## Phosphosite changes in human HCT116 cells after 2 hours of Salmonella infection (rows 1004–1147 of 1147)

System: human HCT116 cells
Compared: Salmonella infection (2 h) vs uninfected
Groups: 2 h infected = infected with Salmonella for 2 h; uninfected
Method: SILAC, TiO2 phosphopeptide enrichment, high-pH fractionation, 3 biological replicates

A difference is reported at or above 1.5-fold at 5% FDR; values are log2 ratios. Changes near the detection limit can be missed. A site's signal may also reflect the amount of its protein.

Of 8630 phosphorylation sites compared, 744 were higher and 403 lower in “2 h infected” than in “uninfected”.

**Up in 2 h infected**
ASXL2 S1154 (Putative Polycomb group protein ASXL2) [Q76L83] [+0.7]
TFG S193 (Protein TFG) [Q92734] [+0.7]
BCR S1264 (Breakpoint cluster region protein) [P11274] [+0.7]
STARD3NL S193 (MLN64 N-terminal domain homolog) [O95772] [+0.7]
ERBIN S1158 (Erbin) [Q96RT1] [+0.7]
UBE4B S105 (Ubiquitin conjugation factor E4 B) [O95155] [+0.7]
HCFC1 S6 (Host cell factor 1) [P51610] [+0.7]
NUMA1 S1969 (Nuclear mitotic apparatus protein 1) [Q14980] [+0.7]
PJA2 S323 (E3 ubiquitin-protein ligase Praja-2) [O43164] [+0.7]
GPSM1 S492 (G-protein-signaling modulator 1) [Q86YR5] [+0.7]
ERCC6L S820 (DNA excision repair protein ERCC-6-like) [Q2NKX8] [+0.7]
MAPRE1 S9 (Microtubule-associated protein RP/EB family member 1) [Q15691] [+0.7]
NEK1 S868 (Serine/threonine-protein kinase Nek1) [Q96PY6] [+0.7]
CLASP1 S588 (CLIP-associating protein 1) [Q7Z460] [+0.7]
ERBIN S872 (Erbin) [Q96RT1] [+0.7]
DBN1 S5 (Drebrin) [Q16643] [+0.7]
STX7 T79 (Syntaxin-7) [O15400] [+0.7]
FLVCR1 S536 (Choline/ethanolamine transporter FLVCR1) [Q9Y5Y0] [+0.7]
AP1AR T228 (AP-1 complex-associated regulatory protein) [Q63HQ0] [+0.7]
PI4K2A S5 (Phosphatidylinositol 4-kinase type 2-alpha) [Q9BTU6] [+0.7]
AHNAK S216 (Neuroblast differentiation-associated protein AHNAK) [Q09666] [+0.7]
FERMT2 S351 (Fermitin family homolog 2) [Q96AC1] [+0.7]
ZC3H13 S873 (Zinc finger CCCH domain-containing protein 13) [Q5T200] [+0.7]
CDV3 S106 (Protein CDV3 homolog) [Q9UKY7] [+0.7]
EPB41L1 S650 (Band 4.1-like protein 1) [Q9H4G0] [+0.7]
TJP1 S1617 (Tight junction protein ZO-1) [Q07157] [+0.7]
AHNAK S572 (Neuroblast differentiation-associated protein AHNAK) [Q09666] [+0.7]
ATR S435 (Serine/threonine-protein kinase ATR) [Q13535] [+0.7]
AKAP13 S1876 (A-kinase anchor protein 13) [Q12802] [+0.7]
MAP3K7 S371 (Mitogen-activated protein kinase kinase kinase 7) [O43318] [+0.7]
NFKB2 S23 (Nuclear factor NF-kappa-B p100 subunit) [Q00653] [+0.7]
RBSN S548 (Rabenosyn-5) [Q9H1K0] [+0.7]
TP53BP1 S1317 (TP53-binding protein 1) [Q12888] [+0.7]
PAK2 S55 (Serine/threonine-protein kinase PAK 2) [Q13177] [+0.7]
KRABD5 S3 (KRAB box domain containing 5) [E9PKP5] [+0.7]
BRD7 S279 (Bromodomain-containing protein 7) [Q9NPI1] [+0.7]
FRMD8 S439 (FERM domain-containing protein 8) [Q9BZ67] [+0.7]
EIF3G S264 (Eukaryotic translation initiation factor 3 subunit G) [O75821] [+0.7]
SLC12A2 T230 (Solute carrier family 12 member 2) [P55011] [+0.7]
FLNC S2233 (Filamin-C) [Q14315] [+0.7]
NOL8 S365 (Nucleolar protein 8) [Q76FK4] [+0.7]
PPP1R13L S567 (RelA-associated inhibitor) [Q8WUF5] [+0.7]
AFDN S1721 (Afadin) [P55196] [+0.7]
SCRIB S1378 (Protein scribble homolog) [Q14160] [+0.7]
DCAF10 S349 (DDB1- and CUL4-associated factor 10) [Q5QP82] [+0.7]
PPP1R18 S368 (Phostensin) [Q6NYC8] [+0.7]
FOXK1 T436 (Forkhead box protein K1) [P85037] [+0.7]
YAP1 S138 (Transcriptional coactivator YAP1) [P46937] [+0.7]
MAST2 S1256 (Microtubule-associated serine/threonine-protein kinase 2) [Q6P0Q8] [+0.7]
ATRX S706 (Transcriptional regulator ATRX) [P46100] [+0.7]
ATRX S703 (Transcriptional regulator ATRX) [P46100] [+0.7]
EPB41L2 S715 (Band 4.1-like protein 2) [O43491] [+0.7]
CPSF6 T404 (Cleavage and polyadenylation specificity factor subunit 6) [Q16630] [+0.7]
TLK1 S94 (Serine/threonine-protein kinase tousled-like 1) [Q9UKI8] [+0.7]
DYNC1LI1 T515 (Cytoplasmic dynein 1 light intermediate chain 1) [Q9Y6G9] [+0.7]
GSK3B S9 (Glycogen synthase kinase-3 beta) [P49841] [+0.7]
TBC1D22A S167 (TBC1 domain family member 22A) [Q8WUA7] [+0.7]
MAPK14 S2 (Mitogen-activated protein kinase 14) [Q16539] [+0.7]
HDGF S239 (Hepatoma-derived growth factor) [P51858] [+0.7]
JUND S90 (Transcription factor JunD) [P17535] [+0.7]
ZC3HC1 S335 (Nuclear-interacting partner of ALK) [Q86WB0] [+0.7]
SYTL1 S159 (Synaptotagmin-like protein 1) [Q8IYJ3] [+0.7]
RPTOR S721 (Regulatory-associated protein of mTOR) [Q8N122] [+0.7]
ERBIN S932 (Erbin) [Q96RT1] [+0.7]
SSH2 S784 (Protein phosphatase Slingshot homolog 2) [Q76I76] [+0.7]
AEBP2 S211 (Zinc finger protein AEBP2) [Q6ZN18] [+0.7]
MAP1B S995 (Microtubule-associated protein 1B) [P46821] [+0.7]
KCTD3 S664 (BTB/POZ domain-containing protein KCTD3) [Q9Y597] [+0.7]
RPTOR S722 (Regulatory-associated protein of mTOR) [Q8N122] [+0.7]
HECTD1 S1544 (E3 ubiquitin-protein ligase HECTD1) [Q9ULT8] [+0.7]
RPL23A T42 (60S ribosomal protein L23a) [P62750] [+0.7]
STMN1 S46 (Stathmin) [P16949] [+0.7]
EP400 S1732 (E1A-binding protein p400) [Q96L91] [+0.7]
AKAP12 S1256 (A-kinase anchor protein 12) [Q02952] [+0.7]
CCDC88A S1675 (Girdin) [Q3V6T2] [+0.7]
SHROOM3 S242 (Protein Shroom3) [Q8TF72] [+0.7]
ITPRID2 T442 (Protein ITPRID2) [P28290] [+0.7]
COIL S271 (Coilin) [P38432] [+0.7]
ARHGEF17 S420 (Rho guanine nucleotide exchange factor 17) [Q96PE2] [+0.7]
RRP1B T728 (Ribosomal RNA processing protein 1 homolog B) [Q14684] [+0.7]
UBR2 S734 (E3 ubiquitin-protein ligase UBR2) [Q8IWV8] [+0.7]
STK10 S20 (Serine/threonine-protein kinase 10) [O94804] [+0.7]
EIF4G1 S1209 (Eukaryotic translation initiation factor 4 gamma 1) [Q04637] [+0.7]
DSN1 S30 (Kinetochore-associated protein DSN1 homolog) [Q9H410] [+0.7]
CLINT1 S299 (Clathrin interactor 1) [Q14677] [+0.7]
ARHGAP29 S913 (Rho GTPase-activating protein 29) [Q52LW3] [+0.7]
ALS2 S353 and/or S356 (Alsin) [Q96Q42] [+0.7]
NR2C2 S219 (Nuclear receptor subfamily 2 group C member 2) [P49116] [+0.6]
ARID4A S147 and/or T151 (AT-rich interactive domain-containing protein 4A) [P29374] [+0.6]
SAV1 S94 (Protein salvador homolog 1) [Q9H4B6] [+0.6]
SAFB S601 (Scaffold attachment factor B1) [Q15424] [+0.6]
SLC19A1 S5 (Reduced folate transporter) [P41440] [+0.6]
KLC4 S565 (Kinesin light chain 4) [Q9NSK0] [+0.6]
HOXA3 S148 (Homeobox protein Hox-A3) [O43365] [+0.6]
PKP3 S313 (Plakophilin-3) [Q9Y446] [+0.6]
PGRMC2 S104 (Membrane-associated progesterone receptor component 2) [O15173] [+0.6]
ZNF318 S1856 (Zinc finger protein 318) [Q5VUA4] [+0.6]
NUP107 S37 (Nuclear pore complex protein Nup107) [P57740] [+0.6]
RBL1 S749 (Retinoblastoma-like protein 1) [P28749] [+0.6]
PPHLN1 S110 (Periphilin-1) [Q8NEY8] [+0.6]
BMP2K S949 (BMP-2-inducible protein kinase) [Q9NSY1] [+0.6]
KLC2 S609 (Kinesin light chain 2) [Q9H0B6] [+0.6]
GAPDH T184 (Glyceraldehyde-3-phosphate dehydrogenase) [P04406] [+0.6]
PKP4 S447 (Plakophilin-4) [Q99569] [+0.6]
YWHAE S210 (14-3-3 protein epsilon) [P62258] [+0.6]
UIMC1 S463 (BRCA1-A complex subunit RAP80) [Q96RL1] [+0.6]
CEP170 S1165 (Centrosomal protein of 170 kDa) [Q5SW79] [+0.6]
AKAP11 S1580 (A-kinase anchor protein 11) [Q9UKA4] [+0.6]
PPP1R12A S910 (Protein phosphatase 1 regulatory subunit 12A) [O14974] [+0.6]
ARHGAP29 S559 (Rho GTPase-activating protein 29) [Q52LW3] [+0.6]
ZC3H11A S290 (Zinc finger CCCH domain-containing protein 11A) [O75152] [+0.6]
BCAR3 S290 (Breast cancer anti-estrogen resistance protein 3) [O75815] [+0.6]
GRK2 S670 (Beta-adrenergic receptor kinase 1) [P25098] [+0.6]
RIF1 S1422 (Telomere-associated protein RIF1) [Q5UIP0] [+0.6]
LAMTOR1 S56 (Ragulator complex protein LAMTOR1) [Q6IAA8] [+0.6]
OSBPL3 S425 (Oxysterol-binding protein-related protein 3) [Q9H4L5] [+0.6]
HOMER3 S256 (Homer protein homolog 3) [Q9NSC5] [+0.6]
AKAP12 S1259 (A-kinase anchor protein 12) [Q02952] [+0.6]
ARHGAP23 S677 (Rho GTPase-activating protein 23) [Q9P227] [+0.6]
SH2D4A S315 (SH2 domain-containing protein 4A) [Q9H788] [+0.6]
PALB2 S190 (Partner and localizer of BRCA2) [Q86YC2] [+0.6]
BAIAP2 S395 (BAR/IMD domain-containing adapter protein 2) [Q9UQB8] [+0.6]
SRRM2 S2692 (Serine/arginine repetitive matrix protein 2) [Q9UQ35] [+0.6]
BCLAF1 T355 (Bcl-2-associated transcription factor 1) [Q9NYF8] [+0.6]
NEURL4 S907 (Neuralized-like protein 4) [Q96JN8] [+0.6]
MORC2 S743 (ATPase MORC2) [Q9Y6X9] [+0.6]
ARHGEF2 S122 (Rho guanine nucleotide exchange factor 2) [Q92974] [+0.6]
IRS1 S1078 (Insulin receptor substrate 1) [P35568] [+0.6]
NOLC1 S698 (Nucleolar and coiled-body phosphoprotein 1) [Q14978] [+0.6]
CDC42BPA S1721 (Serine/threonine-protein kinase MRCK alpha) [Q5VT25] [+0.6]
COG5 S197 (Conserved oligomeric Golgi complex subunit 5) [Q9UP83] [+0.6]
RALBP1 S463 (RalA-binding protein 1) [Q15311] [+0.6]
ZNF185 S60 (Zinc finger protein 185) [O15231] [+0.6]
ACLY S455 (ATP-citrate synthase) [P53396] [+0.6]
ANXA2 S12 (Annexin A2) [P07355] [+0.6]
BCLAF1 S397 (Bcl-2-associated transcription factor 1) [Q9NYF8] [+0.6]
UTRN S3297 (Utrophin) [P46939] [+0.6]
SH3BP4 S251 (SH3 domain-binding protein 4) [Q9P0V3] [+0.6]
AATF S203 (Protein AATF) [Q9NY61] [+0.6]
AKAP12 S780 (A-kinase anchor protein 12) [Q02952] [+0.6]
LMO7 S706 (LIM domain only protein 7) [Q8WWI1] [+0.6]
DCBLD2 S724 (Discoidin, CUB and LCCL domain-containing protein 2) [Q96PD2] [+0.6]
MED16 S326 (Mediator of RNA polymerase II transcription subunit 16) [Q9Y2X0] [+0.6]
TMC5 S266 (Transmembrane channel-like protein) [Q6UXY8] [+0.6]